Homo sapiens TANC1 (Protein TANC1) (entries 1 to 243 of 486)

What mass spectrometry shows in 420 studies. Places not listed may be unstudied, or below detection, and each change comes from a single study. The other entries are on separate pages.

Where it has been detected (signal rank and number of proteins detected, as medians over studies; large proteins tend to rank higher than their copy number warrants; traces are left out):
  K029A cells | rank 230 of 6600 (1 study)
  D283 Med cells | rank 440 of 9600 (1 study)
  143B cells | rank 310 of 4500 (1 study)
  1321N1 cells | rank 820 of 11000 (1 study)
  cultured breast cell line | rank 740 of 6900 (1 study)
  MD55A3 cells | rank 1100 of 7700 (1 study)
  urothelial cells | rank 1200 of 7500 (1 study)
  glioblastoma stem cells | rank 820 of 3400 (1 study)
  urothelial cells (Homo sapiens with BK polyomavirus) | rank 1200 of 7500 (1 study)
  kidney tubular epithelial cells | rank 1400 of 9200 (1 study)
  BT-20 cells | rank 1300 of 8100 (1 study)
  Ishikawa cells | rank 1200 of 6800 (1 study)
  UPMM2 cells | rank 810 of 3000 (1 study)
  colon goblet cells | rank 1200 of 6800 (1 study)
  cardiac organoids | rank 1200 of 6600 (1 study)
  OV81.2 cells | rank 1300 of 7200 (1 study)
  SK-MEL-28 cells | rank 1600 of 11000 (1 study)
  WM239A cells | rank 1300 of 7200 (1 study)
  SET-2 cells | rank 1300 of 5900 (1 study)
  MDA-MB-468 cells | rank 1300 of 6200 (4 studies, 860 to 1900)
  iPSC-derived retinal pigment epithelium | rank 1500 of 7600 (1 study)
  valve interstitial cells | rank 1600 of 7600 (1 study)
  A-498 cells | rank 1500 of 7400 (1 study)
  HCCLM3 cells | rank 1400 of 5800 (1 study)
  ARPE-19 cells | rank 1700 of 8300 (1 study)
  renal proximal tubular epithelial cells (Homo sapiens with BK polyomavirus) | rank 1600 of 7500 (1 study)
  MRC-5 cells | rank 1500 of 5900 (1 study)
  mesangial cells | rank 1600 of 6800 (1 study)
  renal proximal tubular epithelial cells | rank 1700 of 7500 (1 study)
  COR-L24 cells | rank 1800 of 8500 (1 study)
  bronchial epithelial cells | rank 1500 of 5500 (1 study)
  heart left ventricle | rank 1700 of 6800 (2 studies, 1500 to 1800)
  MRC-5 cells (Homo sapiens with Simian adenovirus Y25 with Severe acute respiratory syndrome coronavirus 2) | rank 1600 of 5900 (1 study)
  right atrium | rank 1500 of 5200 (2 studies, 1100 to 1900)
  bronchial epithelial cells (Homo sapiens with Severe acute respiratory syndrome-related coronavirus) | rank 1500 of 5400 (1 study)
  endothelial cells | rank 1400 of 4300 (1 study)
  bronchial epithelial cells (Homo sapiens with Severe acute respiratory syndrome coronavirus 2) | rank 1600 of 5400 (1 study)
  OV231 cells | rank 1900 of 7200 (1 study)
  UPMM3 cells | rank 1300 of 3200 (1 study)
  liver sinusoidal endothelial cells | rank 1900 of 6800 (1 study)
  hepatic stellate cells | rank 1800 of 6400 (1 study)
  cardiac endothelial cells | rank 2100 of 8400 (1 study)
  UPMD2 cells | rank 1300 of 3200 (1 study)
  SK-MEL-239 cells | rank 1600 of 4700 (1 study)
  fibroblasts (Homo sapiens with human cytomegalovirus) | rank 1900 of 6600 (1 study)
  SW48 cells | rank 1400 of 3400 (1 study)
  left atrium | rank 1700 of 5300 (1 study)
  glioma stem cells | rank 2200 of 8500 (2 studies, 1000 to 3400)
  TIG-3 cells | rank 2000 of 6700 (1 study)
  MDA-MB-231-LM2 cells | rank 1800 of 5600 (1 study)
  RC-K8 cells | rank 2100 of 7800 (1 study)
  KGN cells | rank 1500 of 3800 (2 studies, 960 to 2100)
  HT-1080 cells | rank 2300 of 8500 (2 studies, 2000 to 2500)
  iPSC-derived astrocytes (Homo sapiens with JC polyomavirus) | rank 2100 of 7600 (1 study)
  kidney endothelial cells | rank 2300 of 8500 (1 study)
  lung endothelial cells | rank 2400 of 8500 (1 study)
  LNCaP cells | rank 2000 of 6100 (6 studies, 1700 to 2800)
  KM12 cells | rank 2100 of 6700 (1 study)
  KM12C cells | rank 2100 of 6800 (1 study)
  Huh7 xenograft tumor (Homo sapiens with Mus musculus) | rank 1700 of 4400 (1 study)
  internal thoracic artery endothelial cells | rank 1400 of 3000 (1 study)
  liver endothelial cells | rank 2400 of 8400 (1 study)
  aortic endothelial cells | rank 2100 of 6100 (2 studies, 1600 to 2600)
  AsPC-1 cells | rank 1900 of 5300 (2 studies, 1100 to 2800)
  mesenchymal stem cells | rank 2200 of 6900 (2 studies, 1800 to 2600)
  blood outgrowth endothelial cells | rank 2400 of 8300 (1 study)
  HFFF-TERT fibroblasts (Homo sapiens with Human betaherpesvirus 5) | rank 2200 of 7000 (2 studies, 2000 to 2500)
  MEL202 R625G-DEG cells | rank 2400 of 7900 (1 study)
  LNCaP AI cells | rank 2200 of 6700 (1 study)
  colon organoids | rank 2400 of 7500 (1 study)
  dermal lymphatic endothelial cells | rank 1900 of 4600 (1 study)
  skin | rank 2000 of 5200 (1 study)
  SCC13 cells | rank 1800 of 4400 (1 study)
  brain microvascular endothelial cells | rank 2000 of 5100 (4 studies, 1900 to 3900)
  endothelial colony forming cells | rank 2600 of 8300 (1 study)
  HUVEC | rank 2300 of 6500 (5 studies, 1700 to 3700)
  HPAC cells | rank 2200 of 6100 (1 study)
  SW1990 cells | rank 2400 of 7000 (1 study)
  HaCaT cells (Homo sapiens with Human alphaherpesvirus 1) | rank 2200 of 5800 (1 study)
  brain endothelial cells | rank 2700 of 8500 (1 study)
  LS180 cells | rank 3100 of 11000 (1 study)
  SCaBER cells | rank 2200 of 5400 (1 study)
  substantia nigra | rank 2100 of 5200 (1 study)
  prostate tumor orthograft (Homo sapiens with Mus musculus) | rank 1500 of 2700 (1 study)
  dermal microvascular endothelial cells | rank 2400 of 6700 (2 studies, 650 to 4200)
  SK-BR-3 cells | rank 2200 of 5700 (2 studies, 1500 to 3000)
  lentoid bodies | rank 2800 of 8700 (1 study)
  KM12SM cells | rank 2400 of 6700 (1 study)
  transplanted colon organoids | rank 2000 of 4700 (1 study)
  placenta barrier model | rank 2500 of 7000 (1 study)
  Caco-2 cells | rank 2500 of 7100 (2 studies, 540 to 4500)
  retinal pigment epithelium | rank 2500 of 7100 (1 study)
  neuroepithelial stem cells | rank 1700 of 3200 (1 study)
  KM12L4a cells | rank 2300 of 5600 (1 study)
  HaCaT cells | rank 2800 of 8400 (3 studies, 2100 to 4700)
  N/TERT-1 keratinocytes | rank 2600 of 6900 (1 study)
  low-grade serous ovarian carcinoma cell lines | rank 2300 of 5500 (1 study)
  HFFF2 cells (Homo sapiens with Human betaherpesvirus 5) | rank 2600 of 6800 (1 study)
  glomerulus | rank 1700 of 2900 (2 studies, 1300 to 2200)
  OVCAR-3 cells | rank 3000 of 8700 (2 studies, 1600 to 4400)
  MDA-MB-231 cells | rank 2500 of 6000 (14 studies, middle half 2000 to 3500)
  osteosarcoma cells | rank 2800 of 7100 (1 study)
  liver | rank 2400 of 5300 (3 studies, 1400 to 4600)
  NCI-H1568 cells | rank 2800 of 7200 (1 study)
  A549 cells (Homo sapiens with Simian adenovirus Y25 with Severe acute respiratory syndrome coronavirus 2) | rank 2600 of 6400 (1 study)
  low-grade serous ovarian cancer cells | rank 1900 of 3400 (1 study)
  bone marrow mesenchymal stem cells | rank 2800 of 7100 (1 study)
  UT-7 cells | rank 2600 of 5900 (1 study)
  NB1 cells | rank 3100 of 8300 (2 studies, 1500 to 4600)
  THP-1 macrophages (Homo sapiens with Vaccinia virus) | rank 2800 of 7200 (1 study)
  SaOS-2 cells | rank 2500 of 5400 (2 studies, 2100 to 2800)
  glioblastoma cells | rank 2900 of 7200 (3 studies, 2000 to 3400)
  hTERT RPE-1 cells | rank 3000 of 7800 (2 studies, 1800 to 4200)
  iPSC-derived astrocytes | rank 2800 of 6900 (3 studies, 2600 to 3500)
  giant cell tumor of bone cells | rank 2800 of 7000 (1 study)
  AGS cells | rank 2700 of 6400 (2 studies, 2300 to 3200)
  SNU-387 cells | rank 2700 of 6300 (2 studies, 1400 to 4000)
  BLM cells | rank 3000 of 7700 (1 study)
  HFFF-TERT fibroblasts (Homo sapiens with human cytomegalovirus) | rank 2900 of 7300 (1 study)
  cancer cell lines | rank 2900 of 6900 (2 studies, 1800 to 3900)
  left ventricle | rank 2700 of 6200 (3 studies, 1800 to 3900)
  H441 cells | rank 3000 of 7700 (2 studies, 2800 to 3300)
  BxPC-3 cells | rank 2000 of 3400 (2 studies)
  keratinocytes | rank 2200 of 4200 (3 studies, 1500 to 3000)
  cholangiocytes | rank 3000 of 7500 (1 study)
  osteoblasts | rank 3000 of 7100 (1 study)
  H226 cells | rank 2000 of 3100 (1 study)
  coronary artery smooth muscle cells | rank 2300 of 4000 (1 study)
  iPSC-derived myoblasts | rank 2700 of 5700 (1 study)
  THP-1 macrophages | rank 2900 of 6300 (2 studies, 2700 to 3000)
  22Rv1 cells | rank 2800 of 5900 (2 studies, 980 to 4600)
  T47D cells | rank 2900 of 6200 (2 studies, 1800 to 3900)
  MEG-01 cells | rank 3100 of 7300 (2 studies, 2300 to 4000)
  SK-MEL-147 cells | rank 3300 of 8000 (1 study)
  head and neck squamous cell carcinoma tumor | rank 3600 of 9200 (1 study)
  SKOV3-IP1 cells | rank 3000 of 6300 (1 study)
  iPSC-derived endothelial cells | rank 3100 of 6700 (1 study)
  MCF10A cells | rank 3200 of 7200 (5 studies, 1300 to 4600)
  anterior lens capsule | rank 2800 of 5500 (1 study)
  MCF7 and T47D cells | rank 3300 of 7400 (1 study)
  MIA PaCa-2 cells | rank 3300 of 7800 (2 studies, 2300 to 4400)
  patient-derived glioblastoma cells | rank 2400 of 4100 (1 study)
  SUM159PT cells | rank 2900 of 6000 (2 studies, 1500 to 4400)
  lung | rank 3600 of 8800 (3 studies, 3600 to 4000)
  A549 cells (Homo sapiens with Severe acute respiratory syndrome coronavirus 2) | rank 2800 of 5500 (2 studies, 1400 to 4300)
  carotid atherosclerotic plaque | rank 2600 of 4400 (1 study)
  esophagus | rank 3000 of 5900 (2 studies, 2900 to 3000)
  cancer-associated fibroblasts | rank 3200 of 6700 (2 studies, 3000 to 3400)
  Huh7 cells | rank 3500 of 8200 (5 studies, 2000 to 4800)
  SNU-423 cells | rank 3200 of 6600 (1 study)
  SK-OV-3 cells | rank 2600 of 4400 (2 studies, 2500 to 2700)
  H4 cells | rank 2800 of 5100 (1 study)
  hippocampus | rank 2900 of 5300 (1 study)
  Merkel cell carcinoma xenograft tumor (Homo sapiens with Mus musculus) | rank 4100 of 11000 (1 study)
  organotypic epidermis | rank 3200 of 6700 (1 study)
  Hs 578T cells | rank 3000 of 5600 (2 studies, 2100 to 3800)
  HFFF2 cells | rank 3200 of 6700 (1 study)
  MelJuSo cells | rank 3200 of 6700 (1 study)
  A431 cells | rank 3500 of 8000 (2 studies, 3100 to 4000)
  iPSC-derived cardiomyocytes | rank 3200 of 6400 (2 studies)
  prostate cancer organoids | rank 3300 of 7100 (1 study)
  Purkinje cells | rank 2300 of 3400 (1 study)
  SW480 cells | rank 3400 of 7400 (6 studies, 2500 to 5300)
  skin fibroblasts | rank 3200 of 6500 (2 studies, 2700 to 3700)
  lung microvascular endothelial cells | rank 2700 of 4600 (1 study)
  foreskin fibroblasts | rank 3400 of 7200 (1 study)
  fibroblasts (Homo sapiens with Human betaherpesvirus 5) | rank 3400 of 6900 (1 study)
  NCI-H292 cells | rank 3100 of 6000 (1 study)
  embryonic stem cells | rank 3900 of 9300 (2 studies, 2400 to 5400)
  pancreatic stellate cells | rank 2700 of 4200 (1 study)
  DU145 cells | rank 3200 of 6200 (2 studies, 2900 to 3500)
  Flp-In T-REx 293 cells | rank 3700 of 8300 (1 study)
  HEL92.1.7 cells | rank 3100 of 5800 (1 study)
  KURAMOCHI cells | rank 2900 of 5100 (1 study)
  umbilical vein endothelial cells | rank 3200 of 5900 (3 studies, 1500 to 3600)
  LM2 cells | rank 3500 of 7400 (1 study)
  astrocytes | rank 2900 of 4800 (2 studies, 2600 to 3100)
  melanoma | rank 3600 of 7400 (2 studies, 2800 to 4400)
  fibroblasts | rank 3600 of 7300 (3 studies, 3000 to 4900)
  U2OS cells | rank 3600 of 7500 (8 studies, middle half 3100 to 4300)
  coronary artery endothelial cells | rank 2600 of 3900 (2 studies, 2100 to 3200)
  CA1 region of hippocampus | rank 3100 of 5300 (1 study)
  451Lu cells | rank 2700 of 4000 (1 study)
  A375 cells | rank 3500 of 6500 (6 studies, 2300 to 4200)
  fibroblasts (Homo sapiens with Murine respirovirus) | rank 3700 of 7300 (1 study)
  NCI-H1975 cells | rank 3800 of 7900 (1 study)
  A549 cells (Homo sapiens with Influenza A virus) | rank 4000 of 8800 (2 studies, 3500 to 4600)
  RKO cells | rank 3600 of 7100 (4 studies, 2600 to 4700)
  N/TERT keratinocytes | rank 2900 of 4700 (1 study)
  intestinal organoid monolayers (Homo sapiens with microbial community) | rank 3400 of 6300 (1 study)
  prostate cancer cells | rank 4200 of 9600 (1 study)
  skin-derived mast cells | rank 2800 of 4100 (1 study)
  astrocytes (Homo sapiens with Severe acute respiratory syndrome coronavirus 2) | rank 3200 of 5600 (1 study)
  Hep3B2.1-7 cells | rank 3500 of 6600 (1 study)
  interventricular septum | rank 3200 of 5400 (1 study)
  medulloblastoma | rank 4000 of 8200 (1 study)
  HT-29 cells | rank 4000 of 8300 (4 studies, 3300 to 5000)
  medulloblastoma tumor | rank 4000 of 8300 (1 study)
  CaOV3 cells | rank 3200 of 5000 (1 study)
  brain | rank 3200 of 5100 (3 studies, 570 to 3300)
  SNU-C5 cells (Homo sapiens with Escherichia coli) | rank 4300 of 9100 (1 study)
  PSN1 cells | rank 4200 of 8900 (1 study)
  SH-SY5Y cells | rank 4000 of 8000 (10 studies, middle half 2800 to 4400)
  SK-N-BE(2) cells (Homo sapiens with Human alphaherpesvirus 3) | rank 3400 of 5600 (1 study)
  HAP1 cells | rank 3800 of 7100 (4 studies, 3200 to 4300)
  astrocytes (Homo sapiens with Human immunodeficiency virus 1 with Severe acute respiratory syndrome coronavirus 2) | rank 3400 of 5600 (1 study)
  VCaP cells | rank 3800 of 7100 (1 study)
  kidney cortex | rank 3600 of 6200 (1 study)
  pancreatic cancer cells | rank 3800 of 7000 (2 studies, 3400 to 4300)
  enteroids | rank 3600 of 6300 (1 study)
  heart | rank 3000 of 4400 (1 study)
  MCF-7 cells | rank 4000 of 7600 (10 studies, middle half 3300 to 4700)
  KYSE-270 cells | rank 4200 of 8300 (1 study)
  PANC-1 cells | rank 4100 of 7800 (3 studies, 2000 to 4900)
  embryoid bodies | rank 4000 of 7200 (1 study)
  LPS141 cells | rank 3800 of 6600 (1 study)
  BT-474 cells | rank 3600 of 6100 (3 studies, 1600 to 4600)
  dermal fibroblasts | rank 3600 of 5900 (3 studies, 1200 to 4500)
  HEK293T cells | rank 4100 of 7600 (13 studies, middle half 2800 to 4400)
  SNU-C5 cells | rank 4200 of 8000 (1 study)
  pericytes | rank 3800 of 6500 (1 study)
  GSC456 glioblastoma stem cells | rank 3900 of 7000 (1 study)
  HEK293 cells | rank 4000 of 7300 (18 studies, middle half 2800 to 4800)
  kidney | rank 3800 of 6400 (1 study)
  SK-N-BE(2) cells | rank 3800 of 6600 (2 studies, 3400 to 4300)
  aortic smooth muscle cells | rank 3400 of 5300 (1 study)
  KBM-7 cells | rank 4100 of 7500 (1 study)
  NCI-H2030 cells | rank 3800 of 6200 (1 study)
  OECM-1 cells | rank 3900 of 6700 (1 study)
  patient-derived tumoroids | rank 3900 of 6600 (1 study)
  RCC4 cells | rank 3800 of 6300 (1 study)
  metastatic pancreatic ductal adenocarcinoma tumor | rank 4000 of 7000 (1 study)
  H460 cells | rank 3900 of 6500 (1 study)
  gingival fibroblasts (Homo sapiens with Human alphaherpesvirus 1) | rank 3500 of 5200 (1 study)
  HUVEC-CS cells | rank 3700 of 5900 (1 study)
  pericytes (Homo sapiens with Severe acute respiratory syndrome coronavirus 2) | rank 3900 of 6500 (1 study)
  LS1034 cells | rank 4300 of 7900 (1 study)
  SW620 cells | rank 4100 of 7300 (2 studies, 2800 to 5500)
  LM3 cells | rank 3500 of 5300 (1 study)
  pericytes (Homo sapiens with Human immunodeficiency virus 1 with Severe acute respiratory syndrome coronavirus 2) | rank 3900 of 6500 (1 study)
  A549 cells | rank 4300 of 7700 (10 studies, middle half 3400 to 4500)
  HCT116 cells | rank 4000 of 6700 (11 studies, middle half 3300 to 4300)
  sperm | rank 3500 of 5000 (1 study)